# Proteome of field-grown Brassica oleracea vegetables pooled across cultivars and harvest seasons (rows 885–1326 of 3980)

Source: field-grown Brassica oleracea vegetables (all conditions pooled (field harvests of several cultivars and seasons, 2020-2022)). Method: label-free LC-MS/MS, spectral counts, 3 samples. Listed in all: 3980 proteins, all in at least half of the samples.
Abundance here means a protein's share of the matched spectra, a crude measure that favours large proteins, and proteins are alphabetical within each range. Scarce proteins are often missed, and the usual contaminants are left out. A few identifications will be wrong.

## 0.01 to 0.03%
* Bo06492s010.1
* Adenylosuccinate lyase (Bo1g019590.1)
* Bo1g024290.1
* Bo1g040350.1
* Bo1g152010.1
* Bo2g010790.1
* Bo2g012870.1
* Bo2g013320.1
* Bo2g097410.1
* Histone H2A (Bo3g017690.1)
* Apoptosis inhibitory protein 5 (API5) (Bo3g027550.1)
* Uncharacterized protein (Bo3g055210.1)
* Bo3g055370.1
* Uncharacterized protein (Bo3g055540.1)
* Bo3g071820.1
* AMP-dependent synthetase and ligase family protein (Bo3g084160.1)
* Uncharacterized protein (Bo3g103230.1)
* FUNCTIONS IN: molecular_function unknown (Bo3g151420.1)
* Photosystem II CP47 reaction center protein (Bo3g155600.1)
* Bo3g184610.1
* 40S ribosomal protein S12 (Bo4g046210.1)
* Bo4g096940.1
* Bo4g151820.1
* Uncharacterized protein (Bo5g017280.1)
* photosystem II reaction center protein C (Bo5g069480.1)
* Bo5g109710.1
* Bo6g008130.1
* Bo6g064290.1
* Bo6g116620.1
* Bo7g034340.1
* Bo7g054140.1
* Bo7g080500.1
* Uncharacterized protein (Bo7g084340.1)
* Bo7g091490.1
* Uncharacterized protein (Bo7g093020.1)
* Bo7g096570.1
* Bo8g059930.1
* Uncharacterized protein (Bo8g090610.1)
* Bo8g102400.1
* Bo9g017860.1
* Bo9g091160.1
* phosphoglucomutase (Bo9g103620.1)
* nucleosome assembly protein 1 (Bo9g128460.1)
* Bo9g134980.1
* 2-cysteine peroxiredoxin B (Bo9g176340.1)
* 60S ribosomal protein L14-2-like (XP_013583256.1)
* 40S ribosomal protein S3a-2-like (XP_013583622.1)
* 2Fe-2S ferredoxin (XP_013583630.1)
* superoxide dismutase (XP_013583638.1)
* LIM domain-containing protein WLIM1 (XP_013583645.1)
* 60S ribosomal protein L27-3 (XP_013583710.1)
* 60S ribosomal protein L35-1 (XP_013583730.1)
* acyl-CoA-binding protein-like (XP_013583838.1)
* upstream activation factor subunit UAF30-like (XP_013584068.1)
* inositol-phosphate phosphatase (XP_013584985.1)
* acyl-[acyl-carrier-protein] desaturase 5, chloroplastic (XP_013585166.1)
* probable calcium-binding protein CML27 (XP_013585265.1)
* chlorophyll a-b binding protein 1, chloroplastic-like (XP_013585372.1)
* calcium-transporting ATPase 4, endoplasmic reticulum-type-like (XP_013585385.1)
* glycine cleavage system H protein 3, mitochondrial (XP_013585466.1)
* chlorophyll a-b binding protein CP29.2, chloroplastic (XP_013585520.1)
* transmembrane 9 superfamily member 1 (XP_013585540.1)
* U2 small nuclear ribonucleoprotein A'-like (XP_013585677.1)
* peroxisomal and mitochondrial division factor 2 (XP_013585789.1)
* UDP-glycosyltransferase 74B1 (XP_013585978.1)
* pumilio homolog 5 isoform X1 (XP_013585986.1)
* prolyl 4-hydroxylase 2 (XP_013586092.1)
* translationally-controlled tumor protein homolog (XP_013586173.1)
* heme-binding protein 2 (XP_013586184.1)
* COP9 signalosome complex subunit 5b (XP_013586243.1)
* gamma carbonic anhydrase 2, mitochondrial-like (XP_013586446.1)
* delta(24)-sterol reductase (XP_013586539.1)
* LL-diaminopimelate aminotransferase, chloroplastic isoform X1 (XP_013586588.1)
* probable mediator of RNA polymerase II transcription subunit 37e (XP_013586681.1)
* trans-cinnamate 4-monooxygenase (XP_013586714.1)
* probable histone H2AXa (XP_013586820.1)
* probable 2,3-bisphosphoglycerate-independent phosphoglycerate mutase 2 (XP_013587108.1)
* ribokinase isoform X1 (XP_013587158.1)
* 40S ribosomal protein S15-1 (XP_013587167.1)
* 14-3-3-like protein GF14 phi (XP_013587239.1)
* L-type lectin-domain containing receptor kinase VIII.2-like (XP_013587366.1)
* sucrose nonfermenting 4-like protein (XP_013587466.1)
* caffeoylshikimate esterase (XP_013587818.1)
* delta-aminolevulinic acid dehydratase 1, chloroplastic (XP_013587819.1)
* guanosine nucleotide diphosphate dissociation inhibitor 2-like (XP_013587852.1)
* probable 3-hydroxyisobutyrate dehydrogenase-like 1, mitochondrial (XP_013587875.1)
* dihydrolipoyllysine-residue acetyltransferase component 3 of pyruvate dehydrogenase complex, mitochondrial (XP_013587976.1)
* proline iminopeptidase (XP_013588008.1)
* 60S ribosomal protein L27a-3-like (XP_013588062.1)
* transcription factor BTF3 homolog 4-like (XP_013588077.1)
* probable polygalacturonase (XP_013588098.1)
* prohibitin-3, mitochondrial (XP_013588136.1)
* thiosulfate/3-mercaptopyruvate sulfurtransferase 1, mitochondrial isoform X1 (XP_013588218.1)
* ubiquitin carboxyl-terminal hydrolase 6-like (XP_013588234.1)
* uracil phosphoribosyltransferase, chloroplastic (XP_013588280.1)
* 40S ribosomal protein S26-3 (XP_013588318.1)
* putative DNA-binding protein At1g48610 (XP_013588376.1)
* ferritin-3, chloroplastic (XP_013588646.1)
* dehydrin ERD14-like (XP_013589465.1)
* glyoxylate/hydroxypyruvate reductase A HPR2 (XP_013589770.1)
* probable proteasome inhibitor (XP_013589856.1)
* pathogenesis-related protein 5-like (XP_013589897.1)
* universal stress protein YxiE (XP_013589933.1)
* uncharacterized protein LOC106298392 (XP_013589957.1)
* NADH dehydrogenase [ubiquinone] iron-sulfur protein 8-A, mitochondrial-like (XP_013589980.1)
* 60S ribosomal protein L34-2 (XP_013590019.1)
* probable peroxygenase 4 (XP_013590143.1)
* acetylornithine aminotransferase, chloroplastic/mitochondrial (XP_013591246.1)
* probable eukaryotic translation initiation factor 5-1 (XP_013591450.1)
* ATP-dependent zinc metalloprotease FTSH 1, chloroplastic (XP_013591583.1)
* protein QUIRKY (XP_013591594.1)
* 2-oxoglutarate dehydrogenase, mitochondrial-like (XP_013591646.1)
* signal recognition particle subunit SRP72-like (XP_013591719.1)
* very-long-chain 3-oxoacyl-CoA reductase 1 (XP_013591779.1)
* proteasome subunit alpha type-5-A-like (XP_013591800.1)
* TBCC domain-containing protein 1-like (XP_013591802.1)
* enoyl-CoA hydratase 2, peroxisomal (XP_013591828.1)
* synaptotagmin-4-like (XP_013591976.1)
* H/ACA ribonucleoprotein complex subunit 4-like (XP_013592049.1)
* protein DJ-1 homolog B (XP_013592050.1)
* protease 2-like (XP_013592091.1)
* patellin-3 isoform X2 (XP_013592113.1)
* uncharacterized protein LOC106300640 (XP_013592284.1)
* V-type proton ATPase catalytic subunit A-like (XP_013592492.1)
* DNA-damage-repair/toleration protein DRT100-like (XP_013592782.1)
* proteasome subunit alpha type-2-A-like (XP_013592868.1)
* probable mitochondrial-processing peptidase subunit alpha-1 (XP_013592900.1)
* homoserine kinase (XP_013592997.1)
* probable serine protease EDA2 (XP_013593074.1)
* ureidoglycolate hydrolase (XP_013593115.1)
* peptide methionine sulfoxide reductase B5-like (XP_013593118.1)
* plasminogen activator inhibitor 1 RNA-binding protein (XP_013593146.1)
* probable 6-phosphogluconolactonase 5, chloroplastic (XP_013593245.1)
* uncharacterized protein LOC106301409 (XP_013593251.1)
* ankyrin repeat domain-containing protein 2 (XP_013593398.1)
* leucoanthocyanidin dioxygenase-like (XP_013593540.1)
* binding partner of ACD11 1 (XP_013593671.1)
* probable histone H2A.5 (XP_013593714.1)
* farnesyl pyrophosphate synthase 2 (XP_013595275.1)
* AP-2 complex subunit mu-like (XP_013595432.1)
* defensin-like protein 1 (XP_013595460.1)
* uncharacterized protein At5g48480 (XP_013595471.1)
* non-symbiotic hemoglobin 1-like (XP_013596456.1)
* uncharacterized protein At2g17340 (XP_013596524.1)
* GDP-mannose 4,6 dehydratase 2 (XP_013597804.1)
* chromatin modification-related protein eaf-1 (XP_013598092.1)
* phospholipase D delta-like (XP_013598100.1)
* dihydrolipoyllysine-residue acetyltransferase component 4 of pyruvate dehydrogenase complex, chloroplastic (XP_013598276.1)
* haloacid dehalogenase-like hydrolase domain-containing protein At3g48420 (XP_013598280.1)
* polyadenylate-binding protein 2 (XP_013598408.1)
* tubulin beta-8 chain (XP_013598457.1)
* eukaryotic translation initiation factor isoform 4G-2-like (XP_013598587.1)
* xyloglucan endotransglucosylase/hydrolase protein 24 (XP_013598677.1)
* ubiquitin domain-containing protein DSK2b-like (XP_013598682.1)
* ferredoxin--NADP reductase, leaf isozyme 2, chloroplastic (XP_013598722.1)
* acetyl-CoA acetyltransferase, cytosolic 1 (XP_013598832.1)
* polyadenylate-binding protein RBP45C-like (XP_013598848.1)
* hexokinase-1 (XP_013599044.1)
* probable plastid-lipid-associated protein 6, chloroplastic (XP_013599205.1)
* tyrosine--tRNA ligase 2, cytoplasmic (XP_013599211.1)
* plasma membrane-associated cation-binding protein 1-like (XP_013599379.1)
* squamous cell carcinoma antigen recognized by T-cells 3 (XP_013599424.1)
* tripeptidyl-peptidase 2-like (XP_013599461.1)
* malate dehydrogenase, cytoplasmic 1-like (XP_013599495.1)
* apolipoprotein A-IV-like (XP_013599669.1)
* 14-3-3-like protein GF14 omega (XP_013599726.1)
* probable calcium-binding protein CML27 (XP_013599817.1)
* phospholipid hydroperoxide glutathione peroxidase 1, chloroplastic (XP_013599868.1)
* mitochondrial uncoupling protein 1 (XP_013599960.1)
* GLABRA2 expression modulator (XP_013600041.1)
* acetylglutamate kinase, chloroplastic (XP_013600089.1)
* glycine-rich RNA-binding protein GRP1A isoform X1 (XP_013600155.1)
* arginine--tRNA ligase, cytoplasmic isoform X1 (XP_013600296.1)
* ras-related protein RABA1a (XP_013600320.1)
* WPP domain-containing protein 2-like (XP_013600551.1)
* ras-related protein RABG3b (XP_013600729.1)
* formamidase-like (XP_013600752.1)
* stem-specific protein TSJT1-like (XP_013600800.1)
* brefeldin A-inhibited guanine nucleotide-exchange protein 3 (XP_013601026.1)
* leucine aminopeptidase 3, chloroplastic (XP_013601098.1)
* 40S ribosomal protein S3a-2-like (XP_013601191.1)
* peroxidase 17-like (XP_013602018.1)
* dihydrolipoyllysine-residue succinyltransferase component of 2-oxoglutarate dehydrogenase complex 2, mitochondrial-like isoform X1 (XP_013602120.1)
* NADH dehydrogenase [ubiquinone] 1 alpha subcomplex subunit 13-B (XP_013602136.1)
* proliferating cell nuclear antigen (XP_013602265.1)
* nucleoid-associated protein PCC8801_2554 (XP_013602274.1)
* glycine-rich RNA-binding protein 2, mitochondrial-like (XP_013602419.1)
* uncharacterized protein LOC106310001 (XP_013602646.1)
* 10 kDa chaperonin-like (XP_013603047.1)
* pectin acetylesterase 7 (XP_013603113.1)
* membrane steroid-binding protein 2 (XP_013603538.1)
* intersectin-1-like (XP_013604031.1)
* coumaroyl-CoA:anthocyanidin 3-O-glucoside-6''-O-coumaroyltransferase 1-like (XP_013604043.1)
* translocon-associated protein subunit alpha (XP_013604273.1)
* calreticulin-3 (XP_013604376.1)
* clustered mitochondria protein-like (XP_013604501.1)
* D-3-phosphoglycerate dehydrogenase 2, chloroplastic (XP_013604677.1)
* probable methyltransferase PMT2 (XP_013604702.1)
* calcium-dependent protein kinase 3-like (XP_013604891.1)
* ras-related protein RABD2c (XP_013604961.1)
* proton pump-interactor 1-like (XP_013604996.1)
* ubiquitin-conjugating enzyme E2 36 (XP_013605136.1)
* uncharacterized protein LOC106312272 (XP_013605181.1)
* fructose-1,6-bisphosphatase, cytosolic (XP_013605351.1)
* methyl-CpG-binding domain-containing protein 10-like (XP_013605375.1)
* L-ascorbate oxidase homolog (XP_013605619.1)
* very-long-chain enoyl-CoA reductase (XP_013605629.1)
* protein ASPARTIC PROTEASE IN GUARD CELL 2-like (XP_013605659.1)
* selenium-binding protein 1 (XP_013605723.1)
* alanine aminotransferase 1, mitochondrial-like (XP_013605915.1)
* 26S proteasome non-ATPase regulatory subunit 6 homolog (XP_013605916.1)
* pyrophosphate--fructose 6-phosphate 1-phosphotransferase subunit beta 2 (XP_013606025.1)
* 14-3-3-like protein GF14 kappa (XP_013606190.1)
* 26S proteasome non-ATPase regulatory subunit 12 homolog A-like (XP_013606242.1)
* myosin-9 (XP_013606460.1)
* phospho-2-dehydro-3-deoxyheptonate aldolase 2, chloroplastic (XP_013606488.1)
* erlin-2-B isoform X1 (XP_013606519.1)
* peroxidase 31-like (XP_013606544.1)
* sorting nexin 1 (XP_013606582.1)
* mitochondrial outer membrane protein porin 2-like (XP_013606713.1)
* elongation factor 1-beta 2-like (XP_013606734.1)
* alpha-glucosidase 2-like isoform X1 (XP_013606826.1)
* protein BOBBER 1-like (XP_013606978.1)
* glycine-rich cell wall structural protein 1 (XP_013607060.1)
* glycine-rich RNA-binding protein 10 isoform X1 (XP_013607255.1)
* uncharacterized protein LOC106314637 (XP_013607935.1)
* pyridine nucleotide-disulfide oxidoreductase domain-containing protein 2 (XP_013608383.1)
* photosystem II CP43 reaction center protein-like (XP_013608420.1)
* 26S proteasome non-ATPase regulatory subunit 8 homolog A (XP_013608727.1)
* 60S ribosomal protein L10a-3-like (XP_013608728.1)
* proteasome subunit beta type-4 (XP_013608960.1)
* eukaryotic translation initiation factor 2 subunit beta-like (XP_013608983.1)
* probable inactive receptor kinase RLK902 (XP_013609140.1)
* ATP-dependent 6-phosphofructokinase 6 (XP_013609461.1)
* elongation factor G, chloroplastic (XP_013610952.1)
* 40S ribosomal protein S7-3-like (XP_013611217.1)
* 6-phosphogluconate dehydrogenase, decarboxylating 1, chloroplastic (XP_013611252.1)
* uncharacterized protein LOC106318035 (XP_013611325.1)
* tubulin beta-6 chain (XP_013611442.1)
* DNA damage-binding protein 1a (XP_013611464.1)
* importin-5-like (XP_013611556.1)
* glucose-6-phosphate 1-dehydrogenase, cytoplasmic isoform 1 (XP_013611672.1)
* uncharacterized protein LOC106318421 (XP_013611842.1)
* 3-dehydroquinate synthase, chloroplastic (XP_013611997.1)
* 4-alpha-glucanotransferase DPE1, chloroplastic/amyloplastic (XP_013612019.1)
* glycerophosphodiester phosphodiesterase GDPDL4 (XP_013612028.1)
* ATP-citrate synthase alpha chain protein 2 (XP_013612035.1)
* profilin-5 (XP_013612142.1)
* eukaryotic translation initiation factor 3 subunit D (XP_013612174.1)
* transportin-1 (XP_013612302.1)
* probable beta-D-xylosidase 6 (XP_013612430.1)
* ras-related protein RABA4a-like (XP_013612478.1)
* chlorophyll a-b binding protein CP26, chloroplastic-like (XP_013612509.1)
* ATP synthase gamma chain 1, chloroplastic (XP_013612523.1)
* NADH dehydrogenase [ubiquinone] iron-sulfur protein 4, mitochondrial (XP_013612578.1)
* tryptophan synthase beta chain 1, chloroplastic (XP_013612702.1)
* probable aquaporin PIP1-4 (XP_013612790.1)
* thiosulfate sulfurtransferase 16, chloroplastic isoform X1 (XP_013612865.1)
* ruvB-like protein 1 (XP_013612873.1)
* uncharacterized protein LOC106319232 (XP_013612961.1)
* ferredoxin--NADP reductase, root isozyme 1, chloroplastic (XP_013613183.1)
* malate dehydrogenase, cytoplasmic 1 (XP_013613225.1)
* phosphoglucomutase isoform X1 (XP_013613227.1)
* cytochrome b-c1 complex subunit Rieske-4, mitochondrial-like (XP_013613362.1)
* glyceraldehyde-3-phosphate dehydrogenase GAPA1, chloroplastic (XP_013613431.1)
* ras-related protein RABE1a (XP_013613501.1)
* uncharacterized protein LOC106319712 (XP_013613547.1)
* probable N-acetyl-gamma-glutamyl-phosphate reductase, chloroplastic (XP_013613900.1)
* peroxiredoxin Q, chloroplastic isoform X1 (XP_013614076.1)
* 1,2-dihydroxy-3-keto-5-methylthiopentene dioxygenase 2 (XP_013614285.1)
* lactoylglutathione lyase isoform X1 (XP_013614529.1)
* V-type proton ATPase subunit F (XP_013614538.1)
* ubiquitin-fold modifier 1-like (XP_013614579.1)
* uncharacterized protein LOC106320873 (XP_013614680.1)
* protein WEAK CHLOROPLAST MOVEMENT UNDER BLUE LIGHT 1 (XP_013615129.1)
* lamin-like protein (XP_013615197.1)
* endogenous alpha-amylase/subtilisin inhibitor-like (XP_013615439.1)
* glycine-rich RNA-binding protein 2, mitochondrial-like (XP_013615696.1)
* mitochondrial outer membrane protein porin 3 (XP_013616085.1)
* uncharacterized protein LOC106322576 (XP_013616089.1)
* NADH--cytochrome b5 reductase 1 (XP_013616291.1)
* MLP-like protein 328 (XP_013616568.1)
* ERBB-3 BINDING PROTEIN 1 (XP_013617029.1)
* 26S proteasome non-ATPase regulatory subunit 7 homolog A-like isoform X1 (XP_013618073.1)
* protein RETICULATA-RELATED 3 (XP_013618076.1)
* glutathione S-transferase U19-like (XP_013618106.1)
* defensin-like protein 1 (XP_013618268.1)
* DNA damage-inducible protein 1-like (XP_013618307.1)
* 40S ribosomal protein S20-1-like (XP_013618399.1)
* putative lipid-transfer protein DIR1 (XP_013618479.1)
* glutathione S-transferase F12 (XP_013619060.1)
* uncharacterized protein LOC106326787 (XP_013620159.1)
* eukaryotic translation initiation factor 5B (XP_013620267.1)
* eukaryotic translation initiation factor isoform 4G-1 (XP_013620275.1)
* 50S ribosomal protein L10, chloroplastic (XP_013620309.1)
* protein TPLATE (XP_013620468.1)
* peroxidase 31 (XP_013620540.1)
* stem-specific protein TSJT1 (XP_013620544.1)
* alpha-xylosidase 1-like (XP_013620695.1)
* sulfite oxidase (XP_013621116.1)
* chaperone protein dnaJ 3 (XP_013621229.1)
* thiol protease aleurain-like (XP_013621354.1)
* uncharacterized protein LOC106327706 (XP_013621393.1)
* tropinone reductase homolog At5g06060 (XP_013621419.1)
* pyridoxal 5'-phosphate synthase subunit PDX1.3 (XP_013621494.1)
* porphobilinogen deaminase, chloroplastic-like (XP_013621601.1)
* caffeoyl-CoA O-methyltransferase 1-like (XP_013621867.1)
* protein COLD-REGULATED 15B, chloroplastic-like (XP_013621988.1)
* calmodulin-like (XP_013622037.1)
* exocyst complex component SEC10-like isoform X1 (XP_013622185.1)
* uncharacterized protein LOC106328382 (XP_013622271.1)
* calvin cycle protein CP12-1, chloroplastic (XP_013622297.1)
* phospho-2-dehydro-3-deoxyheptonate aldolase 1, chloroplastic (XP_013622429.1)
* thioredoxin M2, chloroplastic-like isoform X1 (XP_013622503.1)
* 50S ribosomal protein L29, chloroplastic (XP_013622530.1)
* non-specific lipid-transfer protein-like protein At5g64080 (XP_013622668.1)
* eukaryotic translation initiation factor 3 subunit F (XP_013622770.1)
* glucuronokinase 1 (XP_013622773.1)
* ras-related protein RABE1d isoform X1 (XP_013622838.1)
* polygalacturonase inhibitor 2-like (XP_013622971.1)
* splicing factor 3B subunit 3-like (XP_013623183.1)
* protein FATTY ACID EXPORT 2, chloroplastic (XP_013623257.1)
* NHP2-like protein 1 (XP_013623380.1)
* RNA-binding protein 8A-B-like (XP_013623419.1)
* nucleolar protein 56 (XP_013625033.1)
* aldehyde dehydrogenase family 3 member F1 (XP_013625065.1)
* 40S ribosomal protein S3a-2-like (XP_013625177.1)
* 40S ribosomal protein S3a-2 (XP_013625235.1)
* NAD(P)H dehydrogenase (quinone) FQR1 (XP_013625297.1)
* 14-3-3-like protein GF14 lambda (XP_013625319.1)
* uncharacterized protein LOC106331645 (XP_013625493.1)
* peptidyl-prolyl cis-trans isomerase FKBP15-1 (XP_013625537.1)
* glycine cleavage system H protein 2, mitochondrial-like (XP_013625713.1)
* endochitinase CH25-like (XP_013625851.1)
* protein transport protein Sec61 subunit beta-like (XP_013625864.1)
* gibberellin-regulated protein 7-like (XP_013626035.1)
* 60S acidic ribosomal protein P2-1 (XP_013626065.1)
* uncharacterized protein LOC106333034 (XP_013627006.1)
* clathrin heavy chain 2 (XP_013628159.1)
* DNA-binding protein DDB_G0278111-like isoform X3 (XP_013628339.1)
* probable aspartyl aminopeptidase (XP_013628438.1)
* cytochrome b-c1 complex subunit 7-1 (XP_013628463.1)
* basic endochitinase CHB4-like (XP_013628501.1)
* probable cytosolic oligopeptidase A (XP_013628521.1)
* tubulin alpha-3 chain (XP_013628524.1)
* probable cytosolic oligopeptidase A (XP_013628577.1)
* phytochrome B-like isoform X1 (XP_013628810.1)
* aconitate hydratase 2, mitochondrial (XP_013628812.1)
* photosynthetic NDH subunit of lumenal location 5, chloroplastic (XP_013628828.1)
* probable prefoldin subunit 1 (XP_013628885.1)
* programmed cell death protein 4 (XP_013628889.1)
* protein TOC75-3, chloroplastic (XP_013628916.1)
* protein ROOT HAIR DEFECTIVE 3-like (XP_013628982.1)
* aconitate hydratase 1 (XP_013629179.1)
* probable protein phosphatase 2C 76 (XP_013629290.1)
* putative 4-hydroxy-4-methyl-2-oxoglutarate aldolase 2 (XP_013629351.1)
* nephrocystin-3 (XP_013629387.1)
* S-adenosylmethionine synthase-like (XP_013629475.1)
* protein transport protein SEC23 (XP_013629485.1)
* calnexin homolog 1 (XP_013629508.1)
* Niemann-Pick C1 protein (XP_013629550.1)
* 5-methyltetrahydropteroyltriglutamate--homocysteine methyltransferase 2 (XP_013629611.1)
* plastidial pyruvate kinase 1, chloroplastic (XP_013629662.1)
* uncharacterized protein LOC106335660 (XP_013629699.1)
* NADH dehydrogenase [ubiquinone] iron-sulfur protein 7, mitochondrial-like (XP_013629724.1)
* isocitrate dehydrogenase (XP_013629782.1)
* L-galactono-1,4-lactone dehydrogenase, mitochondrial (XP_013629960.1)
* 40S ribosomal protein S20-1-like (XP_013629993.1)
* S-adenosylmethionine synthase 3-like (XP_013630077.1)
* beta-glucosidase BoGH3B (XP_013630109.1)
* cytochrome b-c1 complex subunit Rieske-4, mitochondrial-like (XP_013630110.1)
* alkaline/neutral invertase CINV2 (XP_013630137.1)
* sucrose synthase 1 (XP_013630221.1)
* mannose-1-phosphate guanylyltransferase 1-like (XP_013630299.1)
* ruvB-like 2 (XP_013630404.1)
* 5'-methylthioadenosine/S-adenosylhomocysteine nucleosidase 1 (XP_013630408.1)
* farnesylcysteine lyase (XP_013630549.1)
* 3-phosphoshikimate 1-carboxyvinyltransferase, chloroplastic (XP_013630623.1)
* isocitrate dehydrogenase (XP_013630727.1)
* TOM1-like protein 2 (XP_013630730.1)
* protein transport protein SEC13 homolog B (XP_013630731.1)
* eukaryotic translation initiation factor 3 subunit G-like (XP_013630766.1)
* probable dolichyl-diphosphooligosaccharide--protein glycosyltransferase subunit 3B (XP_013630911.1)
* beta-glucosidase 42 isoform X2 (XP_013631001.1)
* aspartate aminotransferase, mitochondrial (XP_013631015.1)
* prohibitin-3, mitochondrial (XP_013631148.1)
* proteasome subunit alpha type-1-A-like (XP_013631230.1)
* serine carboxypeptidase-like 26 (XP_013631231.1)
* histone H1.2-like (XP_013631255.1)
* ribosome-recycling factor, chloroplastic-like isoform X1 (XP_013631282.1)
* ras-related protein RABH1b (XP_013631749.1)
* thioredoxin-like protein Clot (XP_013632085.1)
* fumarate hydratase 1, mitochondrial-like (XP_013632358.1)
* probable fructokinase-1 (XP_013633507.1)
* uncharacterized protein At4g28440 (XP_013633569.1)
* proteasome subunit beta type-4-like (XP_013633953.1)
* 10 kDa chaperonin-like (XP_013634079.1)
* AIG2-like protein (XP_013634212.1)
* cytochrome b-c1 complex subunit 9-like (XP_013634384.1)
* uncharacterized protein LOC106341616 (XP_013635794.1)
* phosphoenolpyruvate carboxylase 2-like (XP_013635914.1)
* aldo-keto reductase family 4 member C10 (XP_013635927.1)
* far upstream element-binding protein 1-like (XP_013635958.1)
* beta-galactosidase 9 (XP_013636126.1)
* transketolase-1, chloroplastic (XP_013636212.1)
* cinnamoyl-CoA reductase 1 (XP_013636243.1)
* probable glutamyl endopeptidase, chloroplastic isoform X1 (XP_013636382.1)
* neutral ceramidase (XP_013636387.1)
* DEAD-box ATP-dependent RNA helicase 6 isoform X1 (XP_013636402.1)
* malonyl CoA-acyl carrier protein transacylase-like (XP_013636421.1)
* isoleucine--tRNA ligase, cytoplasmic (XP_013636548.1)
* S-formylglutathione hydrolase (XP_013636557.1)
* zinc finger BED domain-containing protein DAYSLEEPER (XP_013636569.1)
* probable inactive receptor kinase At2g26730 (XP_013636587.1)
* protein transport protein SEC23-like (XP_013636640.1)
* UDP-glucose 6-dehydrogenase 4 (XP_013636776.1)
* DEAD-box ATP-dependent RNA helicase 38 (XP_013636894.1)
* 6-phosphogluconate dehydrogenase, decarboxylating 2, chloroplastic (XP_013636984.1)
* 4-alpha-glucanotransferase DPE2 isoform X1 (XP_013636997.1)
* ketol-acid reductoisomerase, chloroplastic-like (XP_013637059.1)
* probable mitochondrial saccharopine dehydrogenase-like oxidoreductase At5g39410 (XP_013637076.1)
* bifunctional purine biosynthesis protein PurH isoform X1 (XP_013637087.1)
* auxin-repressed 12.5 kDa protein-like (XP_013637097.1)
* probable pinoresinol-lariciresinol reductase 3 (XP_013637112.1)
* eukaryotic translation initiation factor 3 subunit B (XP_013637211.1)
* 60S ribosomal protein L37a-2 (XP_013637304.1)
* aspartic proteinase nepenthesin-2 (XP_013637314.1)
* 17.6 kDa class I heat shock protein 2 (XP_013637342.1)
* UDP-glycosyltransferase 74C1 (XP_013637460.1)
* COP9 signalosome complex subunit 4 (XP_013637467.1)
* GDSL esterase/lipase At3g14220 (XP_013637660.1)
* protein disulfide-isomerase 5-2 (XP_013637761.1)
* putative 3,4-dihydroxy-2-butanone kinase (XP_013637774.1)
* probable beta-D-xylosidase 5 isoform X1 (XP_013637797.1)
* glyceraldehyde-3-phosphate dehydrogenase, cytosolic (XP_013637814.1)
* dihydrolipoyllysine-residue acetyltransferase component 2 of pyruvate dehydrogenase complex, mitochondrial (XP_013637862.1)
* copper transport protein ATX1 (XP_013637894.1)
* putative phosphatidylglycerol/phosphatidylinositol transfer protein DDB_G0282179 (XP_013638040.1)
* fasciclin-like arabinogalactan protein 9 (XP_013638266.1)
* prohibitin-2, mitochondrial-like (XP_013638329.1)
* 3-oxoacyl-[acyl-carrier-protein] reductase 3, chloroplastic (XP_013638595.1)
* ubiquitin-like modifier-activating enzyme 5 (XP_013638629.1)